**CHLRE_09g403800v5 (Uncharacterized protein) in Chlamydomonas reinhardtii**

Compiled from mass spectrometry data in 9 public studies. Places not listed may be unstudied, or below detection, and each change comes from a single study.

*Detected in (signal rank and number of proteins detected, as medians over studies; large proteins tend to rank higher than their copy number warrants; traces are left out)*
- cultured cells — no. 780 of 2700 (7 studies, 420 to 2100)

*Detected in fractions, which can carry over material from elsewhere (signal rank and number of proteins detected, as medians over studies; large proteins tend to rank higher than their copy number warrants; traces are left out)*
- cultured cells, cilia — no. 2 of 820 (1 study)
- cilia — no. 16 of 1100 (1 study)